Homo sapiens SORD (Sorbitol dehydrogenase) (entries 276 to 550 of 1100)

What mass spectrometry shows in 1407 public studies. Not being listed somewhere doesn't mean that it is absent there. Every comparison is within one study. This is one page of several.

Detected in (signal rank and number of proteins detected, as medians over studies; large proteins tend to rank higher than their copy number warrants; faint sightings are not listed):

* esophagus  rank 730 of 2800 (6 studies, 340 to 1300)
* SK-N-SH cells (Homo sapiens with West Nile virus)  rank 790 of 3200 (1 study)
* thrombus  rank 580 of 1800 (2 studies, 460 to 710)
* colon  rank 930 of 4400 (5 studies, 490 to 1400)
* epithelial cells  rank 750 of 2900 (1 study)
* SK-MEL-28 cells  rank 1200 of 7000 (2 studies, 1100 to 1200)
* white matter  rank 780 of 3100 (4 studies, 580 to 1000)
* OE33 cells  rank 940 of 4600 (2 studies, 470 to 1400)
* HGEK-16 gingival keratinocytes (Homo sapiens with Aggregatibacter aphrophilus with Aggregatibacter actinomycetemcomitans)  rank 810 of 3300 (1 study)
* SIG-M5 cells  rank 1100 of 5800 (1 study)
* gastric cancer cell lines  rank 1200 of 7500 (1 study)
* SCC13 cells  rank 930 of 4400 (1 study)
* VM-Cub-1 cells  rank 690 of 2400 (1 study)
* SK-N-SH cells (Homo sapiens with Japanese encephalitis virus)  rank 800 of 3200 (1 study)
* 22Rv1 cells  rank 1000 of 5200 (7 studies, 330 to 2000)
* urothelial cells (Homo sapiens with BK polyomavirus)  rank 1200 of 7500 (1 study)
* HEK293 cells  rank 1100 of 5900 (49 studies, middle half 790 to 1500)
* hippocampal graft (Homo sapiens with Mus musculus)  rank 1200 of 7600 (1 study)
* OMM2.5 cells  rank 830 of 3400 (1 study)
* bone marrow leukemic blasts  rank 670 of 2200 (1 study)
* UMRC-2 cells  rank 700 of 2400 (1 study)
* neural stem cell spheroids  rank 740 of 2600 (1 study)
* MCF7 cells  rank 950 of 4400 (32 studies, middle half 660 to 1200)
* U-87 MG cells  rank 1200 of 7400 (3 studies, 1000 to 2000)
* 92-1 cells  rank 780 of 2900 (1 study)
* 293T cells (Homo sapiens with Severe acute respiratory syndrome coronavirus 2)  rank 1300 of 7600 (1 study)
* Huh7 cells  rank 1200 of 6900 (13 studies, middle half 1100 to 1300)
* bronchoalveolar lavage fluid (Homo sapiens with Severe acute respiratory syndrome coronavirus 2)  rank 390 of 720 (1 study)
* Huh7 cells (Homo sapiens with SARS coronavirus)  rank 1200 of 6500 (1 study)
* stem cell-derived cerebral organoids  rank 1100 of 5600 (1 study)
* left atrium  rank 1100 of 5300 (1 study)
* K029A cells  rank 1200 of 6600 (1 study)
* ECRF24 cells  rank 840 of 3300 (1 study)
* ML-2 cells  rank 1100 of 5800 (1 study)
* ACHN cells  rank 860 of 3400 (1 study)
* DAOY cells  rank 1100 of 5900 (2 studies, 930 to 1300)
* HPAF-II cells  rank 760 of 2700 (3 studies, 650 to 930)
* glioblastoma cells  rank 1000 of 5000 (6 studies, 740 to 3300)
* SNU-C5 cells  rank 1300 of 8000 (1 study)
* KG-1a cells  rank 1100 of 6000 (1 study)
* glomerulus  rank 800 of 2900 (2 studies, 740 to 860)
* iPSC-derived retinal pigment epithelium  rank 1300 of 7600 (1 study)
* hematopoietic stem cells  rank 870 of 3500 (1 study)
* NB4 cells  rank 1000 of 4900 (2 studies, 860 to 1200)
* OPM-2 cells  rank 1300 of 8100 (1 study)
* hippocampus  rank 960 of 4200 (3 studies, 900 to 1300)
* lung adenocarcinoma cells  rank 1300 of 7100 (2 studies)
* urinary bladder  rank 830 of 3100 (2 studies, 610 to 1000)
* CD34+ bone marrow cells  rank 960 of 4100 (1 study)
* SK-N-SH cells  rank 860 of 3300 (1 study)
* MIA PaCa-2 cells  rank 1100 of 5100 (13 studies, middle half 800 to 1300)
* dermal interstitial fluid  rank 540 of 1300 (1 study)
* OCI cells  rank 810 of 2900 (1 study)
* microglia  rank 1300 of 7200 (1 study)
* RPMI-8226 cells  rank 1200 of 6200 (2 studies, 850 to 1500)
* Mono-Mac-6 cells  rank 1200 of 6000 (1 study)
* brain endothelial cells  rank 1400 of 8500 (1 study)
* H4 neuroglioma cells  rank 890 of 3500 (1 study)
* differentiated SH-SY5Y cells  rank 550 of 1300 (1 study)
* MelJuSo cells  rank 1100 of 5000 (2 studies, 970 to 1200)
* SUP-T1 cells  rank 790 of 2700 (2 studies, 650 to 930)
* meningioma  rank 500 of 1100 (1 study)
* nasal mucosa  rank 750 of 2400 (2 studies, 480 to 1000)
* SKOV3-IP1 cells  rank 1200 of 6300 (1 study)
* SET-2 cells  rank 1200 of 5900 (1 study)
* HPAC cells  rank 750 of 2400 (3 studies, 550 to 1200)
* double-positive cells  rank 1200 of 5800 (1 study)
* P12-ICHIKAWA cells  rank 890 of 3300 (1 study)
* skin  rank 910 of 3400 (10 studies, middle half 750 to 1200)
* T2 cells  rank 1100 of 4700 (1 study)
* air-liquid interface bronchial epithelial cultures (Homo sapiens with Rhinovirus C)  rank 680 of 1900 (1 study)
* MDA-MB-231-LM2 cells  rank 1200 of 5600 (1 study)
* meninges  rank 820 of 2800 (2 studies, 760 to 880)
* tumor pericytes  rank 1200 of 5600 (1 study)
* JSQ-3 cells  rank 890 of 3300 (1 study)
* K562 cells  rank 1200 of 5900 (23 studies, middle half 960 to 1700)
* frontal lobe  rank 850 of 3000 (1 study)
* cerebral organoids  rank 1200 of 5400 (9 studies, middle half 1000 to 1600)
* low-grade serous ovarian carcinoma cell lines  rank 1200 of 5500 (1 study)
* C3A cells  rank 920 of 3400 (1 study)
* DLD-1 cells  rank 1000 of 4200 (8 studies, middle half 830 to 1200)
* induced pluripotent stem cells  rank 1300 of 7000 (20 studies, middle half 1100 to 1900)
* T47D cells  rank 1000 of 4300 (8 studies, middle half 920 to 1100)
* glioma stem cells  rank 1500 of 8500 (2 studies, 1000 to 1900)
* small airway  rank 810 of 2600 (1 study)
* synovial membrane  rank 1300 of 7000 (1 study)
* CFPAC-1 cells  rank 740 of 2200 (2 studies, 710 to 770)
* pancreatic stellate cells  rank 1000 of 4200 (1 study)
* HFF-1 cells  rank 1200 of 5400 (3 studies, 900 to 2300)
* UM-UC-3 cells  rank 1000 of 4100 (2 studies)
* H4 cells  rank 1100 of 5100 (1 study)
* LP-1 cells  rank 1400 of 8100 (1 study)
* Calu-3 cells  rank 1400 of 7400 (2 studies, 850 to 1900)
* A549 cells  rank 1300 of 6200 (30 studies, middle half 1100 to 1500)
* HCC1937 cells  rank 1000 of 4100 (1 study)
* A1847 cells  rank 1100 of 4400 (1 study)
* jejunal enteroids  rank 1300 of 6700 (1 study)
* pancreatic tumor epithelium  rank 910 of 3200 (1 study)
* skin tumor  rank 1300 of 6500 (1 study)
* skull  rank 1100 of 4200 (2 studies, 840 to 1300)
* head and neck squamous cell carcinoma tumor  rank 1600 of 9200 (1 study)
* ReN-derived astrocytes  rank 800 of 2300 (1 study)
* 786-O cells  rank 580 of 1200 (2 studies, 33 to 1100)
* OKF6/TERT1 cells  rank 1100 of 4100 (1 study)
* Kasumi-1 cells  rank 1100 of 4500 (3 studies, 620 to 1300)
* kidney endothelial cells  rank 1500 of 8500 (1 study)
* TIG-3 cells  rank 1400 of 6700 (1 study)
* MCF7 and T47D cells  rank 1400 of 7400 (1 study)
* AML cells  rank 1300 of 6000 (3 studies, 1100 to 2100)
* NT2-D1 cells  rank 1200 of 4800 (1 study)
* Caki-2 cells  rank 960 of 3300 (1 study)
* C1R cells  rank 790 of 2200 (1 study)
* SW480 and SW620 cells  rank 1000 of 3700 (1 study)
* A549 cells (Homo sapiens with Influenza B virus)  rank 1200 of 5300 (1 study)
* cortical organoids  rank 1200 of 4900 (4 studies, 770 to 2000)
* HEK293T cells (Homo sapiens with Severe acute respiratory syndrome coronavirus 2)  rank 1200 of 5200 (1 study)
* Panc-1 cells  rank 1300 of 5600 (8 studies, middle half 1100 to 1800)
* neurons  rank 1300 of 5800 (1 study)
* HEK293T cells  rank 1200 of 5400 (41 studies, middle half 930 to 1500)
* OV81.2 cells  rank 1400 of 7200 (1 study)
* bone marrow reticulocytes  rank 700 of 1700 (1 study)
* mammary epithelial and breast cancer cell lines  rank 1100 of 4300 (1 study)
* CA1 region of hippocampus  rank 1200 of 5300 (1 study)
* BT40 cells  rank 1200 of 4600 (1 study)
* hESC-derived organoids  rank 1400 of 7200 (1 study)
* adrenal gland  rank 1300 of 6300 (3 studies, 520 to 2300)
* OMM2.3 cells  rank 970 of 3300 (1 study)
* iPSC-derived cardiac cells  rank 1400 of 6800 (1 study)
* retinal pigment epithelium  rank 1400 of 7100 (1 study)
* pancreatic cancer cells  rank 1400 of 6300 (3 studies, 910 to 1700)
* cerebral cortex  rank 1300 of 5500 (5 studies, 910 to 1800)
* Huh7 cells (Homo sapiens with Severe acute respiratory syndrome coronavirus 2)  rank 1300 of 5900 (2 studies)
* THP-1 cells (Homo sapiens with Semliki Forest virus)  rank 1200 of 4900 (1 study)
* differentiated neurons  rank 980 of 3200 (1 study)
* perirhinal cortex  rank 1200 of 4900 (1 study)
* bladder cancer cell lines  rank 1200 of 4900 (1 study)
* HCT-15 cells  rank 1300 of 5900 (2 studies, 1200 to 1500)
* HBEC3-KT cells  rank 1200 of 4600 (1 study)
* intestinal epithelial cell monolayers  rank 1300 of 5500 (1 study)
* pleura  rank 1300 of 5500 (1 study)
* Flp-In 293 cells  rank 1500 of 7700 (1 study)
* reticulocytes  rank 600 of 1200 (1 study)
* T-REx-293 cells  rank 1500 of 7100 (2 studies, 1200 to 1700)
* SNU-387 cells  rank 1400 of 6300 (2 studies, 700 to 2100)
* HT-1080 cells  rank 1300 of 5000 (5 studies, 760 to 2000)
* pancreatic neuroendocrine neoplasm  rank 1500 of 7000 (1 study)
* 293T cells  rank 1300 of 5400 (2 studies)
* lung endothelial cells  rank 1600 of 8500 (1 study)
* DKFZ-BT40 cells  rank 1300 of 5600 (1 study)
* SW1990 cells  rank 1500 of 7000 (1 study)
* rectal cancer  rank 1100 of 4000 (1 study)
* RPTEC/TERT1 cells  rank 1000 of 3300 (2 studies, 910 to 1200)
* blood outgrowth endothelial cells  rank 1600 of 8300 (1 study)
* intervertebral disc  rank 670 of 1400 (1 study)
* endothelial cells  rank 1200 of 4300 (1 study)
* aortic endothelial cells  rank 1700 of 8600 (1 study)
* midbrain organoids  rank 1200 of 4400 (2 studies, 1100 to 1300)
* MDA-MB-231 cells  rank 1200 of 4600 (34 studies, middle half 900 to 1600)
* SF188 cells  rank 950 of 2800 (1 study)
* HPNE cells  rank 1300 of 4900 (1 study)
* 451Lu cells  rank 1100 of 4000 (1 study)
* blastocyst  rank 1400 of 5800 (1 study)
* embryonic stem cells  rank 1500 of 7200 (5 studies, 1200 to 2000)
* U2OS cells  rank 1300 of 5200 (18 studies, middle half 900 to 1500)
* THP-1 cells  rank 1200 of 4400 (17 studies, middle half 900 to 1300)
* renal proximal tubular epithelial cells  rank 1600 of 7500 (1 study)
* enteroids  rank 1500 of 6300 (1 study)
* vertebra  rank 1400 of 5700 (1 study)
* EA.hy926 cells  rank 1600 of 7900 (2 studies, 1400 to 1900)
* platelets  rank 1100 of 3500 (4 studies, 240 to 2000)
* Ishikawa cells  rank 1400 of 5400 (2 studies, 620 to 2100)
* peripheral blood leukemia cells  rank 1400 of 5600 (3 studies, 1100 to 1800)
* THP-1 macrophages  rank 1300 of 4800 (8 studies, middle half 1300 to 1400)
* keratinocytes  rank 1200 of 4100 (6 studies, 570 to 1400)
* breast  rank 890 of 2300 (4 studies, 640 to 1600)
* high-grade glioma  rank 1100 of 3500 (2 studies, 1000 to 1200)
* chronic lymphocytic leukemia cells  rank 1200 of 3800 (3 studies, 740 to 1200)
* iPSC-derived myoblasts  rank 1400 of 5700 (1 study)
* colon mucosa  rank 1300 of 4600 (2 studies, 1100 to 1400)
* U251 cells  rank 1400 of 5400 (3 studies, 850 to 1400)
* glioblastoma tumor  rank 1100 of 3100 (1 study)
* monocyte-derived macrophages  rank 1400 of 5700 (7 studies, 1100 to 2200)
* NCH82 cells  rank 970 of 2600 (1 study)
* ABC-1 cells  rank 1100 of 3300 (1 study)
* right ventricle myocardium  rank 980 of 2600 (1 study)
* AsPC-1 cells  rank 1200 of 4000 (3 studies, 1100 to 1600)
* SUIT-2 cells  rank 920 of 2300 (2 studies, 820 to 1000)
* A549-hACE2 cells (Homo sapiens with Severe acute respiratory syndrome coronavirus 2)  rank 1600 of 6700 (1 study)
* iPSC-derived astrocytes (Homo sapiens with JC polyomavirus)  rank 1700 of 7600 (1 study)
* entorhinal cortex  rank 1300 of 4800 (1 study)
* ileum  rank 1100 of 3500 (1 study)
* SCC61 cells  rank 1100 of 3300 (1 study)
* left ventricle myocardium  rank 990 of 2700 (1 study)
* iPSC-derived neurons  rank 1600 of 6800 (6 studies, 730 to 2900)
* pluripotent stem cell-derived neurons  rank 1200 of 4100 (1 study)
* trigeminal ganglion  rank 930 of 2300 (1 study)
* iPS cells  rank 1300 of 4300 (3 studies, 940 to 2400)
* lymphoblastoid cells  rank 1200 of 3600 (2 studies, 1100 to 1300)
* HFE cells  rank 800 of 1700 (1 study)
* pericytes  rank 1600 of 6500 (1 study)
* HUVEC  rank 1500 of 6300 (6 studies, 1100 to 2800)
* NCI-H23 cells  rank 1400 of 5400 (2 studies, 780 to 2100)
* IGROV1 cells  rank 1400 of 5200 (1 study)
* naive B cells  rank 1100 of 3300 (2 studies, 820 to 1400)
* luminal progenitor cells  rank 1500 of 5800 (1 study)
* WaGa cells (Homo sapiens with Merkel cell polyomavirus)  rank 1300 of 4200 (1 study)
* osteosarcoma cells  rank 1700 of 7100 (1 study)
* exocrine pancreas parenchyma  rank 980 of 2500 (1 study)
* Hs 766T cells  rank 970 of 2400 (2 studies, 970 to 980)
* A375R cells  rank 1500 of 5600 (1 study)
* fibroblasts (Homo sapiens with human cytomegalovirus)  rank 1600 of 6600 (1 study)
* RD cells (Homo sapiens with Enterovirus A71)  rank 1000 of 2600 (1 study)
* heart  rank 1300 of 4200 (3 studies, 670 to 1800)
* HFFF-TERT fibroblasts (Homo sapiens with Human betaherpesvirus 5)  rank 1700 of 7000 (2 studies, 1400 to 2000)
* Ramos cells  rank 1300 of 4500 (5 studies, 770 to 3900)
* SD-1 cells  rank 1500 of 5700 (1 study)
* GAMG cells  rank 1700 of 7000 (2 studies, 1600 to 1800)
* B cells  rank 1100 of 2900 (3 studies, 840 to 1800)
* renal proximal tubular epithelial cells (Homo sapiens with BK polyomavirus)  rank 1700 of 7500 (1 study)
* A549-hACE2 cells  rank 1600 of 6700 (1 study)
* iPSC-derived cortical neurons  rank 1500 of 5500 (2 studies, 1100 to 1900)
* thoracic aorta  rank 1700 of 6800 (1 study)
* mesenchymal stem cells  rank 1600 of 6300 (3 studies, 1000 to 2100)
* gingival fibroblasts (Homo sapiens with Human alphaherpesvirus 1)  rank 1500 of 5200 (1 study)
* cancer-associated fibroblasts  rank 1700 of 6700 (2 studies, 1500 to 1800)
* bronchoalveolar lavage fluid  rank 870 of 1800 (5 studies, 370 to 2300)
* femoral artery  rank 1200 of 3600 (1 study)
* cardiac endothelial cells  rank 1900 of 8400 (1 study)
* sweat  rank 630 of 940 (1 study)
* lymphoma cell lines  rank 1900 of 9100 (1 study)
* liver endothelial cells  rank 1900 of 8400 (1 study)
* JJN-3 cells  rank 1900 of 8400 (1 study)
* bone marrow  rank 1300 of 3800 (2 studies, 940 to 1600)
* HUVEC-CS cells  rank 1600 of 5900 (1 study)
* 3D intestinal model (Homo sapiens with Entamoeba histolytica)  rank 720 of 1200 (1 study)
* dorsolateral prefrontal cortex  rank 1100 of 2800 (1 study)
* lung tumor  rank 1400 of 4700 (5 studies, 860 to 1500)
* MFM223 and MDA-MB-231 cells  rank 1700 of 6900 (1 study)
* SKM-1 cells  rank 1600 of 6000 (1 study)
* A549 cells (Homo sapiens with Human adenovirus C serotype 5)  rank 1500 of 5600 (1 study)
* bronchial epithelial cells  rank 1300 of 3700 (3 studies, 1200 to 1800)
* iPSC-derived cardiomyocytes  rank 1600 of 6100 (6 studies, 860 to 2800)
* cultured cancer cells  rank 1900 of 8300 (1 study)
* ERα-CALUX cells  rank 1400 of 4700 (1 study)
* intrahepatic cholangiocarcinoma cell lines  rank 1100 of 2700 (1 study)
* dental pulp stem cells  rank 1400 of 4400 (1 study)
* pluripotent stem cells  rank 1600 of 5600 (1 study)
* MDA-MB-415 cells  rank 1300 of 4000 (1 study)
* iPSC-derived astrocytes  rank 1700 of 6900 (3 studies, 1600 to 4400)
* NCI-H838 cells  rank 1200 of 3100 (1 study)
* limbal epithelial stem cells  rank 1300 of 4100 (1 study)
* UT-7 cells  rank 1600 of 5900 (1 study)
* skeletal muscle myotubes  rank 1200 of 3400 (2 studies, 1100 to 1400)
* diffuse intrinsic pontine glioma cells  rank 1100 of 2600 (1 study)
* peripheral blood mononuclear cells  rank 1600 of 5900 (5 studies, 770 to 2400)
* LNCaP-abl cells  rank 920 of 1900 (1 study)
* cortical plate  rank 1100 of 2600 (1 study)
* blood neutrophils  rank 1300 of 3900 (8 studies, middle half 1100 to 1600)
* pericytes (Homo sapiens with Human immunodeficiency virus 1 with Severe acute respiratory syndrome coronavirus 2)  rank 1700 of 6500 (1 study)
* NCM460 cells  rank 780 of 1300 (1 study)
* frontal cortex  rank 1300 of 3900 (4 studies, 1100 to 1800)
* anus  rank 1100 of 2600 (1 study)
* Hs68 cells  rank 730 of 1200 (1 study)
* Caki-1 cells  rank 1200 of 3400 (1 study)
* MCF7-TR cells  rank 1200 of 3100 (1 study)
* placenta barrier model  rank 1800 of 7000 (1 study)
* mesangial cells  rank 1800 of 6800 (1 study)
* RERF-LC-KJ cells  rank 1200 of 3300 (1 study)
* internal thoracic artery endothelial cells  rank 1200 of 3000 (1 study)
* H1975 cells  rank 1200 of 3000 (1 study)
* myocardium  rank 1200 of 2800 (1 study)
* esophageal epithelium  rank 1100 of 2500 (1 study)
* adrenal medulla  rank 1100 of 2400 (1 study)
* MKN45 cells  rank 1100 of 2400 (1 study)
* HSB-2 cells  rank 1300 of 3300 (1 study)